# Trypsin surface shaving versus buffer control in live Helicobacter pylori J99, 20 minutes (1 to 249 of 499)

Washed live H. pylori J99 cells were incubated for 20 minutes with trypsin or with buffer only, and the supernatants were compared. The protease releases peptides from protein domains exposed on the bacterial surface, and the buffer-only control reports proteins shed or released by cell lysis. Surface-exposed proteins are of interest as vaccine antigens because antibodies can reach them.

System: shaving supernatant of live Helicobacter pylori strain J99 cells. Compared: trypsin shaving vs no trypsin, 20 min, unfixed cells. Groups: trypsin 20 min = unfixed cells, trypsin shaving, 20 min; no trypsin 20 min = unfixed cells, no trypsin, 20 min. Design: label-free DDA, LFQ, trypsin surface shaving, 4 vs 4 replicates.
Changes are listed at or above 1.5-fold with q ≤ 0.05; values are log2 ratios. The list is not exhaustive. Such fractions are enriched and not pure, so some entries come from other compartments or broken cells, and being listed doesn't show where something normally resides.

Of 803 proteins compared, 293 were higher and 206 lower in “trypsin 20 min” than in “no trypsin 20 min”.

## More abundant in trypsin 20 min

| Symbol | Protein name | Log2 fold change | Consistent replicates |
| --- | --- | --- | --- |
| tonB | Protein TonB | +8.7 | 4/4 |
| jhp_0552 | Putative | +8.0 | 4/4 |
| ftsH | ATP-dependent zinc metalloprotease FtsH | +7.0 | 4/4 |
| jhp_0444 | Neuraminyllactose-binding hemagglutinin | +6.9 | 4/4 |
| jhp_0173 | Putative | +6.8 | 4/4 |
| exbD | Biopolymer transport protein ExbD | +6.7 | 4/4 |
| jhp_0075 | Methyl-accepting chemotaxis protein (MCP) | +6.3 | 4/4 |
| babB | Outer membrane protein-adhesin | +6.2 | 4/4 |
| jhp_0776 | Putative | +6.2 | 4/4 |
| jhp_1054 | Outer membrane protein | +6.2 | 4/4 |
| jhp_1103 | Outer membrane function | +5.8 | 4/4 |
| rlpA | Endolytic peptidoglycan transglycosylase RlpA | +5.7 | 4/4 |
| jhp_0718 | Putative | +5.7 | 4/4 |
| rplS | Large ribosomal subunit protein bL19 | +5.6 | 4/4 |
| jhp_0501 | Putative | +5.5 | 4/4 |
| orf13/14 | Cag island protein | +5.3 | 4/4 |
| ftsA | Cell division protein FtsA | +5.3 | 4/4 |
| jhp_0418 | Putative | +5.3 | 4/4 |
| jhp_1346 | Outer membrane protein | +5.3 | 4/4 |
| jhp_0320 | Putative | +5.2 | 4/4 |
| pflA | FLAGELLAR FUNCTIONAL PROTEIN | +5.1 | 4/4 |
| jhp_0237 | Outer membrane protein | +5.1 | 4/4 |
| atpC | ATP synthase epsilon chain | +5.1 | 4/4 |
| rpsC | Small ribosomal subunit protein uS3 | +5.0 | 4/4 |
| secA | Protein translocase subunit SecA | +5.0 | 4/4 |
| cagE | Type IV secretion system protein CagE | +5.0 | 4/4 |
| deaD | DEAD-box ATP-dependent RNA helicase RhpA | +4.9 | 4/4 |
| jhp_1350 | Penicillin-binding protein activator LpoB | +4.9 | 4/4 |
| ffh | Signal recognition particle protein | +4.9 | 4/4 |
| cagT | CAG pathogenicity island protein 12 | +4.7 | 4/4 |
| accD | Acetyl-coenzyme A carboxylase carboxyl transferase subunit beta | +4.7 | 4/4 |
| rpsQ | Small ribosomal subunit protein uS17 | +4.6 | 4/4 |
| rplP | Large ribosomal subunit protein uL16 | +4.5 | 4/4 |
| jhp_0543 | Putative | +4.5 | 4/4 |
| babA | Outer membrane protein-adhesin | +4.5 | 4/4 |
| jhp_0126 | Putative | +4.5 | 4/4 |
| jhp_0011 | Putative | +4.4 | 4/4 |
| jhp_0095 | Methyl-accepting chemotaxis protein (MCP) | +4.4 | 4/4 |
| pyrD | Dihydroorotate dehydrogenase (quinone) | +4.3 | 4/4 |
| hopA | Outer membrane protein/porin | +4.2 | 4/4 |
| jhp_0975 | Putative | +4.2 | 4/4 |
| jhp_0534 | Putative | +4.1 | 4/4 |
| rplV | Large ribosomal subunit protein uL22 | +4.1 | 4/4 |
| orf8 | Cag island protein | +4.0 | 4/4 |
| jhp_0775 | Putative | +4.0 | 4/4 |
| jhp_1008 | Outer membrane protein | +3.9 | 4/4 |
| jhp_1356 | Putative | +3.9 | 4/4 |
| rpsK | Small ribosomal subunit protein uS11 | +3.8 | 4/4 |
| fliG | Flagellar motor switch protein FliG | +3.8 | 4/4 |
| jhp_0438 | Outer membrane protein | +3.7 | 4/4 |
| jhp_1355 | Motility protein | +3.6 | 4/4 |
| rpsB | Small ribosomal subunit protein uS2 | +3.5 | 4/4 |
| jhp_0502 | Putative | +3.5 | 4/4 |
| hom | Homoserine dehydrogenase | +3.5 | 4/4 |
| fucU | Alpha-(1,3)-fucosyltransferase | +3.4 | 4/4 |
| jhp_0212 | Outer membrane protein | +3.4 | 4/4 |
| rnj | Ribonuclease J | +3.4 | 4/4 |
| mreB | Cell shape-determining protein MreB | +3.4 | 4/4 |
| rpsH | Small ribosomal subunit protein uS8 | +3.4 | 4/4 |
| infB | Translation initiation factor IF-2 | +3.4 | 4/4 |
| jhp_1413 | Putative | +3.3 | 4/4 |
| trpS | Tryptophan--tRNA ligase | +3.3 | 4/4 |
| rplM | Large ribosomal subunit protein uL13 | +3.3 | 4/4 |
| dnaJ | Chaperone protein DnaJ | +3.2 | 4/4 |
| uvrA | UvrABC system protein A | +3.2 | 4/4 |
| pgbA | Plasminogen-binding protein PgbA | +3.1 | 4/4 |
| prs | Ribose-phosphate pyrophosphokinase | +3.0 | 4/4 |
| nuoB | NADH-quinone oxidoreductase subunit B | +3.0 | 4/4 |
| accA | Acetyl-coenzyme A carboxylase carboxyl transferase subunit alpha | +2.9 | 4/4 |
| jhp_0556 | Vacuolating cytotoxin (VacA) paralog | +2.9 | 4/4 |
| jhp_0963 | POLYSACCHARIDE BIOSYNTHESIS PROTEIN | +2.9 | 4/4 |
| lpp20 | LPP20 lipoprotein | +2.9 | 4/4 |
| minD | Septum site-determining protein MinD | +2.9 | 4/4 |
| jhp_0600 | Outer membrane protein assembly factor BamA | +2.9 | 4/4 |
| jhp_0609 | UPF0763 protein jhp_0609 | +2.9 | 4/4 |
| orf15 | Cag island protein | +2.8 | 4/4 |
| dnaX | DNA polymerase III subunit gamma/tau | +2.8 | 4/4 |
| rplW | Large ribosomal subunit protein uL23 | +2.8 | 4/4 |
| frpB_3 | IRON-REGULATED OUTER MEMBRANE PROTEIN | +2.8 | 4/4 |
| rplD | Large ribosomal subunit protein uL4 | +2.8 | 4/4 |
| miaB | tRNA-2-methylthio-N(6)-dimethylallyladenosine synthase | +2.7 | 4/4 |
| lpxD | UDP-3-O-acylglucosamine N-acyltransferase | +2.7 | 4/4 |
| jhp_0229 | histidine kinase | +2.7 | 4/4 |
| jhp_0399 | TRANSCRIPTIONAL REGULATOR | +2.6 | 4/4 |
| rpmA | Large ribosomal subunit protein bL27 | +2.6 | 4/4 |
| jhp_0125 | Putative | +2.6 | 4/4 |
| jhp_1084 | Outer membrane protein | +2.6 | 4/4 |
| jhp_0119 | Putative | +2.5 | 4/4 |
| jhp_0789 | Probable ATP-binding protein YbiT | +2.5 | 4/4 |
| lon | Lon protease | +2.5 | 4/4 |
| mqo | Malate:quinone oxidoreductase | +2.4 | 4/4 |
| lepA | Elongation factor 4 | +2.4 | 4/4 |
| plsX | Phosphate acyltransferase | +2.4 | 4/4 |
| metK | S-adenosylmethionine synthase | +2.4 | 4/4 |
| carA | Carbamoyl phosphate synthase small chain | +2.4 | 4/4 |
| rpsR | Small ribosomal subunit protein bS18 | +2.4 | 4/4 |
| rpsL | Small ribosomal subunit protein uS12 | +2.3 | 4/4 |
| jhp_0765 | Lipopolysaccharide biosynthesis protein | +2.3 | 4/4 |
| gyrB | DNA gyrase subunit B | +2.3 | 4/4 |
| mrp | Iron-sulfur cluster carrier protein | +2.2 | 4/4 |
| rplU | Large ribosomal subunit protein bL21 | +2.2 | 4/4 |
| rpsD | Small ribosomal subunit protein uS4 | +2.2 | 4/4 |

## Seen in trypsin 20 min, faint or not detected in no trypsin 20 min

| Symbol | Name | Replicates detected |
| --- | --- | --- |
| secD | Protein translocase subunit SecD | 4/4 |
| jhp_0233 | Putative | 4/4 |
| jhp_1022 | Outer membrane protein | 4/4 |
| jhp_1056 | Putative | 4/4 |
| fliL | Flagellar protein FliL | 4/4 |
| jhp_1381 | 36 kDa antigen | 4/4 |
| pgbB | Plasminogen-binding protein PgbB | 4/4 |
| ftsK | DNA translocase FtsK | 4/4 |
| tonB_1 | SIDEROPHORE-MEDIATED IRON TRANSPORT PROTEIN | 4/4 |
| jhp_0772 | Putative | 4/4 |
| jhp_1339 | Putative biopolymer transport protein ExbD-like 2 | 4/4 |
| jhp_1276 | Putative | 4/4 |
| jhp_1383 | Putative | 4/4 |
| jhp_0882 | Putative | 4/4 |
| virD4 | Cag island protein, DNA transfer protein | 4/4 |
| jhp_0136 | Putative | 4/4 |
| orf17 | Cag island protein | 4/4 |
| jhp_0269 | Putative | 4/4 |
| jhp_0369 | Putative | 4/4 |
| jhp_0200 | Transporter | 4/4 |
| copA | Copper-transporting ATPase | 4/4 |
| jhp_1372 | Putative | 4/4 |
| ftsH_1 | ATP-DEPENDENT ZINC METALLOPEPTIDASE | 4/4 |
| cadA | Cadmium, zinc and cobalt-transporting ATPase | 4/4 |
| jhp_0520 | Putative | 4/4 |
| waaC | Lipopolysaccharide heptosyltransferase 1 | 4/4 |
| orf18 | Cag island protein | 4/4 |
| amiA | N-acetylmuramoyl-L-alanine amidase | 4/4 |
| jhp_0091 | Methyl-accepting chemotaxis protein (MCP) | 4/4 |
| murF | D-ALANYL-D-ALANINE-ADDING ENZYME | 4/4 |
| comB1 | DNA transformation competancy | 4/4 |
| nhaA | Na(+)/H(+) antiporter NhaA | 4/4 |
| jhp_0385 | Putative | 4/4 |
| jhp_1455 | Putative | 4/4 |
| jhp_1171 | Putative | 4/4 |
| flhA | Flagellar biosynthesis protein FlhA | 4/4 |
| jhp_0687 | Putative | 4/4 |
| jhp_1057 | Putative biopolymer transport protein ExbD-like 1 | 4/4 |
| jhp_1456 | Putative | 4/4 |
| jhp_0319 | Putative | 4/4 |
| mutS2 | Endonuclease MutS2 | 4/4 |
| jhp_1384 | Putative phosphate permease jhp_1384 | 4/4 |
| metN | Methionine import ATP-binding protein MetN | 4/4 |
| jhp_0653 | Abc transporter, ATP-binding protein | 4/4 |
| jhp_0659 | Outer membrane protein | 4/4 |
| jhp_0020 | Putative | 4/4 |

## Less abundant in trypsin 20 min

| Symbol | Name | Log2 fold change | Consistent replicates |
| --- | --- | --- | --- |
| fabZ | 3-hydroxyacyl-[acyl-carrier-protein] dehydratase FabZ | -3.2 | 4/4 |
| tpiA | Triosephosphate isomerase | -2.5 | 4/4 |
| jhp_0189 | Putative | -2.4 | 4/4 |
| jhp_1358 | Amino acid abc transporter, ATP-binding protein | -2.2 | 2/2 |
| jhp_0350 | Putative | -2.2 | 4/4 |
| rsmI | Ribosomal RNA small subunit methyltransferase I | -2.2 | 4/4 |
| jhp_0966 | Putative | -1.9 | 4/4 |
| jhp_0557 | Putative | -1.9 | 4/4 |
| alr | Alanine racemase | -1.8 | 4/4 |
| pyrC | Dihydroorotase | -1.7 | 4/4 |
| jhp_0118 | Putative | -1.7 | 4/4 |
| thyX | Flavin-dependent thymidylate synthase | -1.7 | 4/4 |
| jhp_0190 | Putative | -1.6 | 4/4 |
| jhp_0648 | Putative | -1.6 | 4/4 |
| argS | Arginine--tRNA ligase | -1.6 | 4/4 |
| jhp_0590 | LYTIC MUREIN TRANSGLYCOSYLASE | -1.6 | 4/4 |
| folB | DIHYDRONEOPTERIN ALDOLASE | -1.5 | 4/4 |
| nnr | Bifunctional NAD(P)H-hydrate repair enzyme Nnr | -1.5 | 4/4 |
| orf1 | Putative | -1.5 | 4/4 |
| jhp_1207 | TRANSCRIPTIONAL REGULATOR | -1.5 | 4/4 |
| aspB | Aminotransferase | -1.5 | 4/4 |
| dapB | 4-hydroxy-tetrahydrodipicolinate reductase | -1.5 | 4/4 |
| jhp_1051 | Putative | -1.5 | 2/2 |
| moeA | Molybdopterin molybdenumtransferase | -1.4 | 4/4 |
| jhp_1163 | Putative | -1.4 | 4/4 |
| jhp_0843 | Basal-body rod modification protein FlgD | -1.4 | 4/4 |
| hcpE | Putative beta-lactamase HcpE | -1.4 | 4/4 |
| jhp_0995 | Uncharacterized protein jhp_0995 | -1.4 | 4/4 |
| jhp_1246 | Putative | -1.4 | 4/4 |
| jhp_0858 | Probable tautomerase jhp_0858 | -1.4 | 4/4 |
| dut | Deoxyuridine 5'-triphosphate nucleotidohydrolase | -1.3 | 4/4 |
| rplX | Large ribosomal subunit protein uL24 | -1.3 | 4/4 |
| thrC | Threonine synthase | -1.3 | 4/4 |
| jhp_1112 | carbonic anhydrase | -1.3 | 4/4 |
| jhp_0657 | Putative | -1.3 | 4/4 |
| pepA | Cytosol aminopeptidase | -1.3 | 4/4 |
| tal | Transaldolase | -1.3 | 4/4 |
| jhp_0602 | PROCESSING PROTEASE | -1.3 | 4/4 |
| jhp_0420 | Putative | -1.3 | 4/4 |
| jhp_1148 | Cytochrome c-553 | -1.3 | 4/4 |
| jhp_0839 | Putative | -1.3 | 4/4 |
| aroB | 3-dehydroquinate synthase | -1.3 | 4/4 |
| ggt | Glutathione hydrolase proenzyme | -1.3 | 4/4 |
| dnaN | Beta sliding clamp | -1.3 | 4/4 |
| ispB | OCTAPRENYL-DIPHOSPHATE SYNTHASE | -1.3 | 4/4 |
| rdxA | Oxygen-insensitive NADPH nitroreductase | -1.3 | 4/4 |
| jhp_1161 | Nucleoside triphosphate pyrophosphatase | -1.3 | 4/4 |
| jhp_0902 | Putative | -1.3 | 4/4 |
| grpE | Protein GrpE | -1.2 | 4/4 |
| ribC | Riboflavin synthase | -1.2 | 4/4 |
| pta | Phosphate acetyltransferase | -1.2 | 4/4 |
| jhp_0447 | Uncharacterized protein jhp_0447 | -1.2 | 4/4 |
| pgl | 6-phosphogluconolactonase | -1.2 | 4/4 |
| queD | 6-carboxy-5,6,7,8-tetrahydropterin synthase | -1.2 | 4/4 |
| amiE | Aliphatic amidase | -1.2 | 4/4 |
| htrA | PROTEASE DO | -1.2 | 4/4 |
| jhp_1385 | Putative | -1.2 | 4/4 |
| amiF | Formamidase | -1.2 | 4/4 |
| queE | 7-carboxy-7-deazaguanine synthase | -1.2 | 2/2 |
| zwf | Glucose-6-phosphate 1-dehydrogenase | -1.2 | 4/4 |
| ppiA | Peptidyl-prolyl cis-trans isomerase | -1.1 | 4/4 |
| mtnN | Aminodeoxyfutalosine nucleosidase | -1.1 | 4/4 |
| nrdB | Ribonucleoside-diphosphate reductase subunit beta | -1.1 | 4/4 |
| jhp_0457 | Putative | -1.1 | 4/4 |
| jhp_0628 | Putative | -1.1 | 4/4 |
| greA | Transcription elongation factor GreA | -1.1 | 4/4 |
| trpB | Tryptophan synthase beta chain | -1.1 | 4/4 |
| glmU | Bifunctional protein GlmU | -1.1 | 4/4 |
| jhp_0971 | Neuraminyllactose-binding hemagglutinin | -1.1 | 4/4 |
| jhp_0546 | Methyl-accepting chemotaxis protein (MCP) | -1.1 | 4/4 |
| jhp_0766 | Putative | -1.1 | 4/4 |
| gpmI | 2,3-bisphosphoglycerate-independent phosphoglycerate mutase | -1.1 | 4/4 |
| panC | Pantothenate synthetase | -1.1 | 4/4 |
| gmhD | ADP-L-GLYCERO-D-MANNOHEPTOSE-6-EPIMERASE | -1.1 | 4/4 |
| trxB | Thioredoxin reductase | -1.1 | 4/4 |
| groES | Co-chaperonin GroES | -1.1 | 4/4 |
| jhp_0012 | Putative | -1.1 | 4/4 |
| tgt | Queuine tRNA-ribosyltransferase | -1.1 | 4/4 |
| jhp_0289 | Putative | -1.1 | 4/4 |
| jhp_0778 | UDP-N-acetylglucosamine 4,6-dehydratase | -1.1 | 4/4 |
| fliS | Flagellar secretion chaperone FliS | -1.1 | 3/3 |
| hslV | ATP-dependent protease subunit HslV | -1.1 | 4/4 |
| coaX | Type III pantothenate kinase | -1.1 | 4/4 |
| jhp_1144 | Putative | -1.0 | 4/4 |
| gltX2 | GlutamylGlutaminyl-tRNA synthetase | -1.0 | 4/4 |
| thl | ACETYL-COA ACETYLTRANSFERASE | -1.0 | 4/4 |
| bioA | Adenosylmethionine-8-amino-7-oxononanoate aminotransferase | -1.0 | 4/4 |
| jhp_1351 | THIOREDOXIN | -1.0 | 4/4 |
| purU | Formyltetrahydrofolate deformylase | -1.0 | 4/4 |
| cagD | Cag island protein | -1.0 | 4/4 |
| czcB_1 | Cation efflux system protein | -1.0 | 4/4 |
| guaC | GMP reductase | -1.0 | 4/4 |
| jhp_0688 | FLAGELLIN PROTEIN | -1.0 | 4/4 |
| ansA | Probable L-asparaginase | -1.0 | 4/4 |
| vdlD | Protein VdlD | -1.0 | 4/4 |
| phnA | ALKYLPHOSPHONATE UPTAKE PROTEIN | -1.0 | 2/2 |
| metB | Cystathionine gamma-synthase | -1.0 | 4/4 |
| trxB_2 | THIOREDOXIN REDUCTASE | -1.0 | 4/4 |
| frr | Ribosome-recycling factor | -1.0 | 4/4 |
| ackA | Acetate kinase | -1.0 | 4/4 |
| pepF | OLIGOPEPTIDASE | -1.0 | 4/4 |

TonB, ExbD, the hemagglutinin jhp_0444, the adhesin BabB and several outer membrane proteins (jhp_1054, jhp_1346, jhp_0237) are among the strongest increases. Several 'Putative' proteins of unknown function also rise many-fold. The list also contains inner-membrane and cytoplasmic proteins (FtsH, SecA, Ffh, ribosomal uS3 and bL19, ATP synthase epsilon), so not every enriched protein is necessarily on the outer surface.